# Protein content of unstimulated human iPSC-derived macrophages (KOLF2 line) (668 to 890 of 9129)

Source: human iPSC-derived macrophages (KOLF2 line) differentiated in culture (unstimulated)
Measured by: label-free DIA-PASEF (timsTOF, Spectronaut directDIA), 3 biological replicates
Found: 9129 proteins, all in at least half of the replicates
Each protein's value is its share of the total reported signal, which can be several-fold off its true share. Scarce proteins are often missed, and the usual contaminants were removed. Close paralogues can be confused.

LSM3 (U6 snRNA-associated Sm-like protein LSm3): 0.031%; PTPRE (Receptor-type tyrosine-protein phosphatase epsilon): 0.031%; TBL2 (Transducin beta-like protein 2): 0.031%; PLEKHO2 (Pleckstrin homology domain-containing family O member 2): 0.031%; BANF1 (Barrier-to-autointegration factor): 0.031%; GRHPR (Glyoxylate reductase/hydroxypyruvate reductase): 0.03%; PSMA3 (Proteasome subunit alpha type-3): 0.03%; DLAT (Dihydrolipoyllysine-residue acetyltransferase component of pyruvate dehydrogenase complex, mitochondrial): 0.03%; SAR1A (Small COPII coat GTPase SAR1A): 0.03%; NUCB1 (Nucleobindin-1): 0.03%; DTYMK (Thymidylate kinase): 0.03%; GNB4 (Guanine nucleotide-binding protein subunit beta-4): 0.03%; PSPC1 (Paraspeckle component 1): 0.03%; HNRNPAB (Heterogeneous nuclear ribonucleoprotein A/B): 0.03%; ADAM10 (Disintegrin and metalloproteinase domain-containing protein 10): 0.03%; TMEM192 (Transmembrane protein 192): 0.03%; TRA2A (Transformer-2 protein homolog alpha): 0.03%; ATOX1 (Copper transport protein ATOX1): 0.03%; PRKCA (Protein kinase C alpha type): 0.03%.
FLII (Protein flightless-1 homolog): 0.029%; ATP5IF1 (ATPase inhibitor, mitochondrial): 0.029%; ASAH1 (Acid ceramidase): 0.029%; HNRNPH3 (Heterogeneous nuclear ribonucleoprotein H3): 0.029%; PDGFRB (Platelet-derived growth factor receptor beta): 0.029%; DDX5 (Probable ATP-dependent RNA helicase DDX5): 0.029%; FARSB (Phenylalanine--tRNA ligase beta subunit): 0.029%; DUSP3 (Dual specificity protein phosphatase 3): 0.029%; VASP (Vasodilator-stimulated phosphoprotein): 0.029%; EIF3F (Eukaryotic translation initiation factor 3 subunit F): 0.029%; SRSF11 (Serine/arginine-rich splicing factor 11): 0.029%; ENO3 (Beta-enolase): 0.029%; FCGR2A (Low affinity immunoglobulin gamma Fc region receptor II-a): 0.029%; RPL23 (Large ribosomal subunit protein uL14): 0.029%; LYN (Tyrosine-protein kinase Lyn): 0.029%; APMAP (Adipocyte plasma membrane-associated protein): 0.029%; GSTO1 (Glutathione S-transferase omega-1): 0.029%; GOT1 (Aspartate aminotransferase, cytoplasmic): 0.029%; SNRNP200 (U5 small nuclear ribonucleoprotein 200 kDa helicase): 0.029%.
PON2 (Serum paraoxonase/arylesterase 2): 0.029%; DGKH (Diacylglycerol kinase eta): 0.029%; TM9SF4 (Transmembrane 9 superfamily member 4): 0.029%; MGST2 (Microsomal glutathione S-transferase 2): 0.028%; CPT2 (Carnitine O-palmitoyltransferase 2, mitochondrial): 0.028%; CSE1L (Exportin-2): 0.028%; MYO1C (Unconventional myosin-Ic): 0.028%; RPS28 (Small ribosomal subunit protein eS28): 0.028%; FYCO1 (FYVE and coiled-coil domain-containing protein 1): 0.028%; CSTB (Cystatin-B): 0.028%; GAMT (Guanidinoacetate N-methyltransferase): 0.028%; DNAJC13 (DnaJ homolog subfamily C member 13): 0.028%; CREG1 (Protein CREG1): 0.028%; HMGB1P1 (High mobility group protein B1-like 1): 0.028%; OPA1 (Dynamin-like GTPase OPA1, mitochondrial): 0.028%; FAHD2A (Oxaloacetate tautomerase FAHD2A, mitochondrial): 0.028%; NUTF2 (Nuclear transport factor 2): 0.028%; PLA2G15 (Lysosomal phospholipase A and acyltransferase): 0.028%; ABI1 (Abl interactor 1): 0.028%.
COMMD6 (COMM domain-containing protein 6): 0.028%; NDUFS2 (NADH dehydrogenase [ubiquinone] iron-sulfur protein 2, mitochondrial): 0.028%; LGMN (Legumain): 0.028%; EWSR1 (RNA-binding protein EWS): 0.028%; STIM1 (Stromal interaction molecule 1): 0.028%; SGSH (N-sulphoglucosamine sulphohydrolase): 0.028%; SYNCRIP (Heterogeneous nuclear ribonucleoprotein Q): 0.028%; UQCRFS1 (Cytochrome b-c1 complex subunit Rieske, mitochondrial): 0.028%; ARFGEF1 (Brefeldin A-inhibited guanine nucleotide-exchange protein 1): 0.027%; NPEPPS (Puromycin-sensitive aminopeptidase): 0.027%; FLOT2 (Flotillin-2): 0.027%; DHX15 (ATP-dependent RNA helicase DHX15): 0.027%; ME1 (NADP-dependent malic enzyme): 0.027%; COMMD3 (COMM domain-containing protein 3): 0.027%; ATP5F1C (ATP synthase F(1) complex subunit gamma, mitochondrial): 0.027%; GALM (Galactose mutarotase): 0.027%; TXN2 (Thioredoxin, mitochondrial): 0.027%; GLMP (Glycosylated lysosomal membrane protein): 0.027%; PFKP (ATP-dependent 6-phosphofructokinase, platelet type): 0.027%.
PRKAR1A (cAMP-dependent protein kinase type I-alpha regulatory subunit): 0.027%; PLOD1 (Procollagen-lysine,2-oxoglutarate 5-dioxygenase 1): 0.027%; LGALS3 (Galectin-3): 0.027%; SSRP1 (FACT complex subunit SSRP1): 0.027%; CMPK1 (UMP-CMP kinase): 0.027%; FN1 (Fibronectin): 0.027%; NDUFA5 (NADH dehydrogenase [ubiquinone] 1 alpha subcomplex subunit 5): 0.027%; MYOF (Myoferlin): 0.027%; SPTLC1 (Serine palmitoyltransferase 1): 0.027%; DHRS4 (Dehydrogenase/reductase SDR family member 4): 0.027%; MYH14 (Myosin-14): 0.027%; GNA13 (Guanine nucleotide-binding protein subunit alpha-13): 0.027%; ERO1A (ERO1-like protein alpha): 0.027%; GPD2 (Glycerol-3-phosphate dehydrogenase, mitochondrial): 0.027%; UBE3A (Ubiquitin-protein ligase E3A): 0.027%; ETFB (Electron transfer flavoprotein subunit beta): 0.027%; PPM1G (Protein phosphatase 1G): 0.027%; IL17RC (Interleukin-17 receptor C): 0.026%; ALDH4A1 (Delta-1-pyrroline-5-carboxylate dehydrogenase, mitochondrial): 0.026%.
NRP1 (Neuropilin-1): 0.026%; PSMA1 (Proteasome subunit alpha type-1): 0.026%; RPS29 (Small ribosomal subunit protein uS14): 0.026%; COPE (Coatomer subunit epsilon): 0.026%; PMM2 (Phosphomannomutase 2): 0.026%; DUT (Deoxyuridine 5'-triphosphate nucleotidohydrolase, mitochondrial): 0.026%; ADAR (Double-stranded RNA-specific adenosine deaminase): 0.026%; ATP6V1E1 (V-type proton ATPase subunit E 1): 0.026%; SNX2 (Sorting nexin-2): 0.026%; GFM1 (Elongation factor G, mitochondrial): 0.026%; CAT (Catalase): 0.026%; ACOT9 (Acyl-coenzyme A thioesterase 9, mitochondrial): 0.026%; UQCRB (Cytochrome b-c1 complex subunit 7): 0.026%; RPS8 (Small ribosomal subunit protein eS8): 0.026%; ISOC2 (Isochorismatase domain-containing protein 2): 0.026%; AIMP2 (Aminoacyl tRNA synthase complex-interacting multifunctional protein 2): 0.026%; RTCB (RNA-splicing ligase RtcB homolog): 0.026%; PAICS (Bifunctional phosphoribosylaminoimidazole carboxylase/phosphoribosylaminoimidazole succinocarboxamide synthetase): 0.026%; SH3GL1 (Endophilin-A2): 0.026%.
PSMD7 (26S proteasome non-ATPase regulatory subunit 7): 0.026%; CARM1 (Histone-arginine methyltransferase CARM1): 0.026%; MARS1 (Methionine--tRNA ligase, cytoplasmic): 0.026%; CPNE3 (Copine-3): 0.026%; TMSB10 (Thymosin beta-10): 0.026%; PCNA (Proliferating cell nuclear antigen): 0.026%; HEBP1 (Heme-binding protein 1): 0.026%; MARCKS (Myristoylated alanine-rich C-kinase substrate): 0.026%; DBNL (Drebrin-like protein): 0.026%; PDPR (Pyruvate dehydrogenase phosphatase regulatory subunit, mitochondrial): 0.026%; DDX1 (ATP-dependent RNA helicase DDX1): 0.026%; PDCD5 (Programmed cell death protein 5): 0.026%; PRDX4 (Peroxiredoxin-4): 0.026%; ACADS (Short-chain specific acyl-CoA dehydrogenase, mitochondrial): 0.026%; DDX42 (ATP-dependent RNA helicase DDX42): 0.025%; GARS1 (Glycine--tRNA ligase): 0.025%; DDX21 (Nucleolar RNA helicase 2): 0.025%; RANBP2 (E3 SUMO-protein ligase RanBP2): 0.025%; LAMP2 (Lysosome-associated membrane glycoprotein 2): 0.025%.
NCKAP1L (Nck-associated protein 1-like): 0.025%; SURF4 (Surfeit locus protein 4): 0.025%; DNPH1 (5-hydroxymethyl-dUMP N-hydrolase): 0.025%; FKBP10 (Peptidyl-prolyl cis-trans isomerase FKBP10): 0.025%; STXBP2 (Syntaxin-binding protein 2): 0.025%; DDAH2 (Putative hydrolase DDAH2): 0.025%; IL4I1 (L-amino-acid oxidase): 0.025%; TNS3 (Tensin-3): 0.025%; PRPF8 (Pre-mRNA-processing-splicing factor 8): 0.025%; MYO9B (Unconventional myosin-IXb): 0.025%; NPC1 (NPC intracellular cholesterol transporter 1): 0.025%; HSPH1 (Heat shock protein 105 kDa): 0.025%; LACTB2 (Endoribonuclease LACTB2): 0.025%; UBE2D2 (Ubiquitin-conjugating enzyme E2 D2): 0.025%; HNRNPCL3/HNRNPCL1/HNRNPCL4 (Heterogeneous nuclear ribonucleoprotein C-like 3): 0.025%; IVD (Isovaleryl-CoA dehydrogenase, mitochondrial): 0.025%; HNRNPUL2 (Heterogeneous nuclear ribonucleoprotein U-like protein 2): 0.025%; HDAC4 (Histone deacetylase 4): 0.025%; NINJ1 (Ninjurin-1): 0.025%.
BARGIN (Bargin): 0.025%; PTPRJ (Receptor-type tyrosine-protein phosphatase eta): 0.025%; ACP2 (Lysosomal acid phosphatase): 0.025%; PGRMC1 (Membrane-associated progesterone receptor component 1): 0.025%; AFG3L2 (Mitochondrial inner membrane m-AAA protease component AFG3L2): 0.025%; SNX17 (Sorting nexin-17): 0.024%; SEC23B (Protein transport protein Sec23B): 0.024%; PPCS (Phosphopantothenate--cysteine ligase): 0.024%; PSMB6 (Proteasome subunit beta type-6): 0.024%; HDGF (Hepatoma-derived growth factor): 0.024%; FDPS (Farnesyl pyrophosphate synthase): 0.024%; ACTR1A (Alpha-centractin): 0.024%; PSMD3 (26S proteasome non-ATPase regulatory subunit 3): 0.024%; ARPC5L (Actin-related protein 2/3 complex subunit 5-like protein): 0.024%; ACSL4 (Long-chain-fatty-acid--CoA ligase 4): 0.024%; FUCA2 (Plasma alpha-L-fucosidase): 0.024%; ACAA2 (3-ketoacyl-CoA thiolase, mitochondrial): 0.024%; PYGM (Glycogen phosphorylase, muscle form): 0.024%; TNPO1 (Transportin-1): 0.024%.
NAP1L4 (Nucleosome assembly protein 1-like 4): 0.024%; RNF13 (E3 ubiquitin-protein ligase RNF13): 0.024%; P2RX4 (P2X purinoceptor 4): 0.024%; ANKFY1 (Rabankyrin-5): 0.024%; ALDH16A1 (Aldehyde dehydrogenase family 16 member A1): 0.024%; MICOS13 (MICOS complex subunit MIC13): 0.024%; ATP5MK (ATP synthase F(0) complex subunit k, mitochondrial): 0.024%; MTX1 (Metaxin-1): 0.024%; GRB2 (Growth factor receptor-bound protein 2): 0.024%; NDUFB5 (NADH dehydrogenase [ubiquinone] 1 beta subcomplex subunit 5, mitochondrial): 0.024%; RAB10 (Ras-related protein Rab-10): 0.024%; RENBP (N-acylglucosamine 2-epimerase): 0.024%; ATP5MJ (ATP synthase F(0) complex subunit j, mitochondrial): 0.024%; RTN4 (Reticulon-4): 0.024%; HSDL2 (Hydroxysteroid dehydrogenase-like protein 2): 0.024%; STMN1 (Stathmin): 0.023%; SOD1 (Superoxide dismutase [Cu-Zn]): 0.023%; SRSF9 (Serine/arginine-rich splicing factor 9): 0.023%; LILRB5 (Leukocyte immunoglobulin-like receptor subfamily B member 5): 0.023%.
TRA2B (Transformer-2 protein homolog beta): 0.023%; SEPTIN11 (Septin-11): 0.023%; LARS1 (Leucine--tRNA ligase, cytoplasmic): 0.023%; SFXN1 (Sideroflexin-1): 0.023%; CYB5R1 (NADH-cytochrome b5 reductase 1): 0.023%; C1QC (Complement C1q subcomponent subunit C): 0.023%; HNRNPUL1 (Heterogeneous nuclear ribonucleoprotein U-like protein 1): 0.023%; EIF4H (Eukaryotic translation initiation factor 4H): 0.023%; KTN1 (Kinectin): 0.023%; RPL8 (Large ribosomal subunit protein uL2): 0.023%; IARS2 (Isoleucine--tRNA ligase, mitochondrial): 0.023%; PSMC4 (26S proteasome regulatory subunit 6B): 0.023%; HSPA2 (Heat shock-related 70 kDa protein 2): 0.023%; RPS2 (Small ribosomal subunit protein uS5): 0.023%; ITGB1 (Integrin beta-1): 0.023%; GSTK1 (Glutathione S-transferase kappa 1): 0.023%; IMPDH2 (Inosine-5'-monophosphate dehydrogenase 2): 0.023%; ECI1 (Enoyl-CoA delta isomerase 1, mitochondrial): 0.023%; ERICH3 (Glutamate-rich protein 3): 0.023%.
IDH3A (Isocitrate dehydrogenase [NAD] subunit alpha, mitochondrial): 0.023%; ATP13A1 (Endoplasmic reticulum transmembrane helix translocase): 0.023%; FABP3 (Fatty acid-binding protein, heart): 0.023%; RSU1 (Ras suppressor protein 1): 0.023%; DNASE2 (Deoxyribonuclease-2-alpha): 0.023%; ERAP1 (Endoplasmic reticulum aminopeptidase 1): 0.023%; MTA2 (Metastasis-associated protein MTA2): 0.023%; ZYX (Zyxin): 0.023%; XPO1 (Exportin-1): 0.023%; LSP1 (Lymphocyte-specific protein 1): 0.023%; EIF4G1 (Eukaryotic translation initiation factor 4 gamma 1): 0.023%; GMFG (Glia maturation factor gamma): 0.023%; VPS45 (Vacuolar protein sorting-associated protein 45): 0.022%; NHERF1 (Na(+)/H(+) exchange regulatory cofactor NHE-RF1): 0.022%.